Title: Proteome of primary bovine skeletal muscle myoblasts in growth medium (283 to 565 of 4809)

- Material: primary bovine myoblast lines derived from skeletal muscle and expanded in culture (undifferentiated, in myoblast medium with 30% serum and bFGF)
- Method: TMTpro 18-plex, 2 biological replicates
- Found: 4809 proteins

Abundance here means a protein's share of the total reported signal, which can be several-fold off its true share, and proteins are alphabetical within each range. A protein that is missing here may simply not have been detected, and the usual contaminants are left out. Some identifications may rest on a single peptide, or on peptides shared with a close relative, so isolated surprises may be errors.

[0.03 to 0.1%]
A0A3Q1LNQ9 (LIM and senescent cell antigen-like-containing domain protein); A0A3Q1M1J8 (H/ACA ribonucleoprotein complex subunit); A0A3Q1M9U0 (Calcium-transporting ATPase); A0A3Q1MV91 (Fibrinogen gamma-B chain); ACOT9 (Acyl-coenzyme A thioesterase 9, mitochondrial); ADPGK (ADP-dependent glucokinase); AHCY (Adenosylhomocysteinase); AHNAK (AHNAK nucleoprotein); ALCAM (CD166 antigen); ANP32B (Acidic leucine-rich nuclear phosphoprotein 32 family member B); ANXA4 (Annexin A4).
ANXA6 (Annexin A6); AP2M1 (AP-2 complex subunit mu); APEX1 (DNA repair nuclease/redox regulator APEX1); APOO (MICOS complex subunit MIC26); ARPC1B (Actin-related protein 2/3 complex subunit 1B); ARPC2 (Actin-related protein 2/3 complex subunit 2); ATP1A1 (Sodium/potassium-transporting ATPase subunit alpha-1); ATP5F1D (ATP synthase F(1) complex subunit delta, mitochondrial); ATP5IF1 (ATPase inhibitor, mitochondrial); ATP5PO (ATP synthase peripheral stalk subunit OSCP, mitochondrial); ATP6V1G1 (V-type proton ATPase subunit G 1).
BTF3 (Transcription factor BTF3); BZW1 (Basic leucine zipper and W2 domains 1); CALD1 (Non-muscle caldesmon); CAP1 (Adenylyl cyclase-associated protein 1); CAPRIN1 (Caprin-1); CAPZB (F-actin-capping protein subunit beta); CAVIN3 (Caveolae-associated protein 3); CCT7 (T-complex protein 1 subunit eta); CHMP4B (CHMP4B protein); CHMP5 (Charged multivesicular body protein 5); CIP29 (Cytokine induced protein 29 kDa).
COL1A1 (Collagen alpha-1(I) chain); COPZ2 (Coatomer subunit zeta); CORO1B (Coronin); COX4I1 (Cytochrome c oxidase subunit 4 isoform 1, mitochondrial); COX6C (Cytochrome c oxidase subunit 6C); CSDE1 (Cold shock domain containing E1); CSTB (Cystatin-B); CTHRC1 (Collagen triple helix repeat containing 1); CTSB (Cathepsin B); CTSD (Cathepsin D); DDOST (Dolichyl-diphosphooligosaccharide--protein glycosyltransferase 48 kDa subunit).
DDX39A (DEAD (Asp-Glu-Ala-Asp) box polypeptide 39 isoform 1); DDX39B (Spliceosome RNA helicase DDX39B); DDX5 (DEAD-box helicase 5); DEK (DEK protein); DLAT (Dihydrolipoyllysine-residue acetyltransferase component of pyruvate dehydrogenase complex); DNAJA1 (DnaJ homolog subfamily A member 1); DPYSL2 (Dihydropyrimidinase-related protein 2); EIF2S3 (Eukaryotic translation initiation factor 2 subunit 3); EIF4A3 (Eukaryotic initiation factor 4A-III); EIF4E (Eukaryotic translation initiation factor 4E); EMD (EMD protein).
EWSR1 (EWS RNA binding protein 1); F6QH17 (Syndecan binding protein); FABP5 (Fatty acid-binding protein 5); FBL (Fibrillarin); FH (Fumarate hydratase); FKBP9 (Peptidyl-prolyl cis-trans isomerase FKBP9); FSCN1 (Fascin); G3BP1 (Ras GTPase-activating protein-binding protein 1); G3N3N1 (ADP ribosylation factor 6); GANAB (Glucosidase II alpha subunit); GJA1 (Gap junction alpha-1 protein).
GSN (Gelsolin); GSPT1 (G1 to S phase transition 1); HK1 (Hexokinase-1); HMGB2 (High mobility group protein B2); HNRNPA0 (Heterogeneous nuclear ribonucleoprotein A0); HNRNPA3 (Heterogeneous nuclear ribonucleoprotein A3); HNRNPDL (Heterogeneous nuclear ribonucleoprotein D like); HNRNPL (Heterogeneous nuclear ribonucleoprotein L); HSD17B4 (Hydroxysteroid 17-beta dehydrogenase 4); HSPA4 (Heat shock protein family A (Hsp70) member 4); HSPE1 (10 kDa heat shock protein, mitochondrial).
HYOU1 (Hypoxia up-regulated 1); IDH3A (Isocitrate dehydrogenase); ITGB1 (Integrin beta-1); ITM2B (Integral membrane protein 2B); KPNB1 (Karyopherin subunit beta 1); LAMP2 (Lysosomal associated membrane protein 2); LASP1 (LIM and SH3 domain protein 1); LDHB (L-lactate dehydrogenase B chain); LGALS3 (Galectin); MANF (Mesencephalic astrocyte-derived neurotrophic factor); MAP1LC3A (Microtubule-associated protein 1 light chain 3 alpha).
MATR3 (Matrin-3); MDH1 (Malate dehydrogenase, cytoplasmic); MTAP (S-methyl-5'-thioadenosine phosphorylase); MYDGF (Myeloid-derived growth factor); NONO (Non-POU domain containing octamer binding); OAT (Ornithine aminotransferase, mitochondrial); PABPC4 (Polyadenylate-binding protein); PAICS (Phosphoribosylaminoimidazole carboxylase); PDIA4 (Protein disulfide-isomerase A4); PDLIM5 (PDZ and LIM domain 5); PGD (6-phosphogluconate dehydrogenase, decarboxylating).
PLOD3 (Procollagen-lysine,2-oxoglutarate 5-dioxygenase 3); PNO1 (RNA-binding protein PNO1); PNP (Purine nucleoside phosphorylase); PPP1CA (Serine/threonine-protein phosphatase PP1-alpha catalytic subunit); PPP2CA (Serine/threonine-protein phosphatase 2A catalytic subunit alpha isoform); PRDX2 (Peroxiredoxin-2); PRKCSH (Glucosidase 2 subunit beta); PSMA3 (Proteasome subunit alpha type-3); PSMB1 (Proteasome subunit beta); PSMB6 (Proteasome subunit beta type-6); PTBP1 (Polypyrimidine tract-binding protein 1).
PTDSS1 (Phosphatidylserine synthase 1); RALY (RALY heterogeneous nuclear ribonucleoprotein); RAP1B (Ras-related protein Rap-1b); RNPS1 (RNA-binding protein with serine-rich domain 1); RPL12 (Large ribosomal subunit protein uL11); RPL37A (Large ribosomal subunit protein eL43); RPN1 (Dolichyl-diphosphooligosaccharide--protein glycosyltransferase subunit 1); RPN2 (Dolichyl-diphosphooligosaccharide--protein glycosyltransferase subunit 2); RPS11 (Small ribosomal subunit protein uS17); RPS14 (Small ribosomal subunit protein uS11); RPS17 (40S ribosomal protein S17).
RSU1 (Ras suppressor protein 1); RTCB (RNA-splicing ligase RtcB homolog); SAR1A (Small COPII coat GTPase SAR1A); SEC11A (Signal peptidase complex catalytic subunit SEC11A); SERBP1 (SERPINE1 mRNA binding protein 1); SLC38A1 (Solute carrier family 38 member 1); SND1 (Staphylococcal nuclease domain-containing protein 1); SNRPC (U1 small nuclear ribonucleoprotein C); SNX6 (Sorting nexin 6); SOD1 (Superoxide dismutase [Cu-Zn]); SOD2 (Superoxide dismutase [Mn], mitochondrial).
SPCS3 (Signal peptidase complex subunit 3); SRSF5 (SFRS5 protein); SRSF7 (Serine/arginine-rich splicing factor 7); SSBP1 (Single-stranded DNA-binding protein, mitochondrial); STIP1 (Stress-induced-phosphoprotein 1); TAGLN2 (Transgelin-2); TALDO1 (Transaldolase); TIMP2 (Metalloproteinase inhibitor 2); TKT (TKT protein); TMCO1 (Calcium load-activated calcium channel); TMPO (Thymopoietin).
TNNI2 (Troponin I2, fast skeletal type); TOMM70 (Translocase of outer mitochondrial membrane 70); TPM2 (Tropomyosin beta chain); TUFM (Elongation factor Tu, mitochondrial); TXNRD1 (Thioredoxin reductase 1, cytoplasmic); U2AF1 (Splicing factor U2AF 35 kDa subunit); UBA2 (SUMO-activating enzyme subunit 2); VAMP8 (Vesicle-associated membrane protein 8); VASP (Vasodilator-stimulated phosphoprotein); VCP (Transitional endoplasmic reticulum ATPase); VPS29 (Vacuolar protein sorting-associated protein 29).
WDR1 (WD repeat-containing protein 1); YWHAB (14-3-3 protein beta/alpha).

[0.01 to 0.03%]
A0A0A0MPA0 (SERPIN domain-containing protein); A0A3Q1M5R8 (RRM domain-containing protein); A0A3Q1M9P2 (Interleukin 1 receptor like 1); A0A3Q1MF67 (Heterogeneous nuclear ribonucleoprotein H3); A0A3Q1MFR4 (Apolipoprotein B); A0A3Q1MKR2 (Glutamyl-prolyl-tRNA synthetase); A0A3Q1MUD4 (High density lipoprotein binding protein); A0A3Q1NDY6 (Sorting nexin 6); A0A3Q1NGX5 (Interleukin enhancer binding factor 2); ABCE1 (ABCE1 protein); ACADM (Medium-chain specific acyl-CoA dehydrogenase, mitochondrial); ACADVL (Very long-chain specific acyl-CoA dehydrogenase, mitochondrial); ACTN2 (Alpha-actinin-2); ADH5 (Alcohol dehydrogenase class-3); ALDH2 (Aldehyde dehydrogenase, mitochondrial); APRT (Adenine phosphoribosyltransferase); ARCN1 (Coatomer subunit delta); ARL6IP5 (PRA1 family protein 3); ATL3 (ATL3 protein); ATP1B3 (Sodium/potassium-transporting ATPase subunit beta-3); ATP5ME (ATP synthase F(0) complex subunit e, mitochondrial); ATP5PD (ATP synthase peripheral stalk subunit d, mitochondrial).
BCAP31 (B-cell receptor-associated protein 31); BPNT2 (Golgi-resident adenosine 3',5'-bisphosphate 3'-phosphatase); BSG (Basigin); CAPN2 (Calpain-2 catalytic subunit); CCAR2 (Cell cycle and apoptosis regulator 2); CCT3 (T-complex protein 1 subunit gamma); CHMP1B (Charged multivesicular body protein 1b); CLTC (Clathrin heavy chain 1); CMC1 (COX assembly mitochondrial protein homolog); COPB2 (Coatomer subunit beta'); CORO1C (Coronin); COX7C (Cytochrome c oxidase subunit 7C, mitochondrial); CTTN (Cortactin); DARS1 (Aspartate--tRNA ligase, cytoplasmic); DBN1 (Drebrin 1); DDX21 (Nucleolar RNA helicase 2); DYNC1LI2 (Dynein light intermediate chain); E1BCE0 (DnaJ heat shock protein family (Hsp40) member C8); E1BMW9 (Purine rich element binding protein A); EI24 (Etoposide-induced protein 2.4 homolog); EIF1 (Eukaryotic translation initiation factor 1); EIF3G (Eukaryotic translation initiation factor 3 subunit G).
EIF4G1 (Eukaryotic translation initiation factor 4 gamma 1); ELAVL1 (ELAV-like protein); F1MM79 (Glutaminase); F1N5H8 (RNA helicase); FLNC (Filamin C); GLG1 (Golgi glycoprotein 1); GNAI2 (G protein subunit alpha i2); GNB1 (Guanine nucleotide-binding protein G(I)/G(S)/G(T) subunit beta-1); GPNMB (Glycoprotein nmb); HACD3 (Very-long-chain (3R)-3-hydroxyacyl-CoA dehydratase 3); HADH (Hydroxyacyl-CoA dehydrogenase); HADHA (HADHA protein); HADHB (Trifunctional enzyme subunit beta, mitochondrial); HNRNPR (HNRNPR protein); HNRPC (Heterogeneous nuclear ribonucleoprotein C (C1/C2)); HSPB1 (Heat shock protein beta-1); IKBIP (Inhibitor of nuclear factor kappa-B kinase-interacting protein); ILF3 (Interleukin enhancer binding factor 3); IMPDH2 (Inosine-5'-monophosphate dehydrogenase 2); IQGAP1 (IQ motif containing GTPase activating protein 1); KPNA3 (Importin subunit alpha); LGMN (Legumain).
LMAN2 (LMAN2 protein); LRP1 (LDL receptor related protein 1); LSM12 (Protein LSM12); LUC7L2 (FMC1-LUC7L2 readthrough); MAGT1 (Magnesium transporter 1); MARCKSL1 (MARCKS-related protein); MVP (Major vault protein); MYLPF (Myosin regulatory light chain 2, skeletal muscle isoform); NDUFA13 (NADH dehydrogenase [ubiquinone] 1 alpha subcomplex subunit 13); NDUFA8 (NADH dehydrogenase [ubiquinone] 1 alpha subcomplex subunit 8); NDUFB2 (NADH dehydrogenase [ubiquinone] 1 beta subcomplex subunit 2, mitochondrial); NDUFS1 (NADH-ubiquinone oxidoreductase 75 kDa subunit, mitochondrial); NIPSNAP3A (Nipsnap homolog 3A); NOP16 (Nucleolar protein 16); PA2G4 (Proliferation-associated 2G4, 38kDa); PCNA (Proliferating cell nuclear antigen); PDHA1 (Pyruvate dehydrogenase E1 component subunit alpha, somatic form, mitochondrial); PFKP (ATP-dependent 6-phosphofructokinase); PFN2 (Profilin-2); PLBD2 (Putative phospholipase B-like 2); PMPCB (Mitochondrial-processing peptidase subunit beta); POR (NADPH--cytochrome P450 reductase).
PRDX6 (Peroxiredoxin-6); PRPF19 (Pre-mRNA-processing factor 19); PSMC3 (Proteasome 26S subunit, ATPase 3); RAB14 (RAB14 protein); RAE1 (mRNA export factor); RANBP1 (Ran-specific GTPase-activating protein); RBBP4 (Histone-binding protein RBBP4); RBM3 (RNA binding motif protein 3); RBMS1 (RNA-binding motif, single-stranded-interacting protein 1); RCC2 (RCC2 protein); RHEB (GTP-binding protein Rheb); RPL22L1 (Ribosomal protein eL22-like); SAP18 (Histone deacetylase complex subunit SAP18); SDHB (Succinate dehydrogenase [ubiquinone] iron-sulfur subunit, mitochondrial); SEC61A1 (Protein transport protein Sec61 subunit alpha isoform 1); SEPTIN7 (Septin-7); SFPQ (Splicing factor proline and glutamine rich); SH3BGRL (Adapter SH3BGRL); SH3BGRL3 (SH3 domain-binding glutamic acid-rich-like protein 3); SLC16A1 (Monocarboxylate transporter 1); SLC25A24 (Mitochondrial adenyl nucleotide antiporter SLC25A24); SRP14 (Signal recognition particle 14 kDa protein).
STOM (STOM protein); STT3A (Dolichyl-diphosphooligosaccharide--protein glycosyltransferase subunit STT3A); SUCLG2 (Succinate--CoA ligase [GDP-forming] subunit beta, mitochondrial); TAGLN (Transgelin); TECR (Very-long-chain enoyl-CoA reductase); THRAP3 (Thyroid hormone receptor associated protein 3); TLN1 (Talin 1); TMA7 (Translation machinery-associated protein 7); TMED9 (Transmembrane emp24 domain-containing protein 9); TMX1 (Thioredoxin-related transmembrane protein 1); TSPO (Translocator protein); U2AF2 (U2 snRNP auxiliary factor large subunit); UGDH (UDP-glucose 6-dehydrogenase); UQCRFS1 (Cytochrome b-c1 complex subunit Rieske, mitochondrial); USP14 (Ubiquitin carboxyl-terminal hydrolase 14); VPS26A (Vacuolar protein sorting-associated protein 26A); ZMPSTE24 (CAAX prenyl protease).